== TPK1 – Thiamine pyrophosphokinase 1, Bos taurus ==

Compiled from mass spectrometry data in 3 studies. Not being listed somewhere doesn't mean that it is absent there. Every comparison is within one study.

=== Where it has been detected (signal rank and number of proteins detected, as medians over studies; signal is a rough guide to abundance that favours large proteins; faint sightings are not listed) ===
- submandibular gland: #1600 of 3100 (1 study)
- granulosa cells: #2000 of 4100 (1 study)
- kidney: #3300 of 5200 (1 study)